Acyl-CoA-binding domain-containing protein (LOC100775953), Glycine max [K7LKF5]

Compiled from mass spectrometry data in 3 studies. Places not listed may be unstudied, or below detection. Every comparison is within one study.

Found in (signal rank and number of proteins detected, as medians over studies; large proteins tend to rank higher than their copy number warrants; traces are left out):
- seed — #2300 of 3500 (1 study)
- leaf — #3400 of 7200 (1 study)
- root — #3200 of 5500 (1 study)